PDCD5 (Uncharacterized protein), Gallus gallus [E1BXI3]

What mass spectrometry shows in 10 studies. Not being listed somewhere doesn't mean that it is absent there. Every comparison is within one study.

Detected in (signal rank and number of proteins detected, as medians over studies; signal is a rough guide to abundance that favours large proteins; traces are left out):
  midbrain: no. 420 of 5800 (1 study)
  brain: no. 770 of 6300 (1 study)
  liver: no. 1000 of 3300 (2 studies, 530 to 1500)
  breast muscle: no. 690 of 1300 (1 study)
  DT40 cells: no. 1500 of 5100 (2 studies, 1100 to 2000)
  chondrogenic micromass culture: no. 2100 of 5900 (1 study)
  embryonic fibroblasts: no. 1500 of 2300 (1 study)

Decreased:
  day 6 vs day 1 of chondrogenic culture [chondrogenic micromass cultures from chicken embryonic limb bud chondroprogenitor cells]: 1.8× (n=3)

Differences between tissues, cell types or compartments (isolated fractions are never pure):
  migrasomes (collagen) vs cell body [Gallus gallus embryo cells]: 1.4× lower (n=3)
  migrasomes (trypsin) vs cell body [Gallus gallus embryo cells]: 1.6× lower (n=2)